Gallus gallus TRAPPC8 (Trafficking protein particle complex subunit 8)

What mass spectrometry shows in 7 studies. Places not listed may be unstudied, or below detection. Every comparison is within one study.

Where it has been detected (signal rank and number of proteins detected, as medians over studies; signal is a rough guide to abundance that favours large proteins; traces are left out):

  midbrain	#1300 of 5800 (1 study)
  brain	#1700 of 6300 (1 study)
  bursa of Fabricius (Gallus gallus with Reticuloendotheliosis virus)	#1700 of 5600 (1 study)
  DT40 cells	#2500 of 5100 (2 studies, 2200 to 2800)
  liver	#3200 of 5300 (1 study)
  chondrogenic micromass culture	#3900 of 5900 (1 study)